**Equus caballus ALYREF (Aly/REF export factor) [A0A3Q2GYN0]**

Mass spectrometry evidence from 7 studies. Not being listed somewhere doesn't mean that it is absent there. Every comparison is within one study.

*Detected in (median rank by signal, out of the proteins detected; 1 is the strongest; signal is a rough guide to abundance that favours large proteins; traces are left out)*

- endometrium — #300 of 2000 (1 study)
- superficial digital flexor tendon — #780 of 4600 (1 study)
- common digital extensor tendon — #810 of 3800 (1 study)
- deep digital flexor tendon — #980 of 3900 (1 study)
- articular cartilage — #1200 of 3000 (1 study)
- myofibroblasts — #1600 of 3200 (1 study)
- right ventricle — #2200 of 4600 (1 study)
- left atrium — #1900 of 3100 (3 studies, 1600 to 2000)
- left ventricle — #2400 of 4500 (1 study)
- right atrium — #2400 of 3900 (2 studies, 2000 to 2700)